Title: Rhizobium favelukesii fbaB (Fructose-bisphosphate aldolase)

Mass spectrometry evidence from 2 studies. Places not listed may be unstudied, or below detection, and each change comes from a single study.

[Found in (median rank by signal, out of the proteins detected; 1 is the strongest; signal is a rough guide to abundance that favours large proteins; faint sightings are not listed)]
  cultured cells; rank 65 of 3300 (1 study)

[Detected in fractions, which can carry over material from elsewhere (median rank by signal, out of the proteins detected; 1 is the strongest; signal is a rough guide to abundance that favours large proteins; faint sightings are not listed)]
  cultured cells, cytosol; rank 70 of 1800 (1 study)
  cultured cells, culture medium; rank 150 of 1000 (1 study)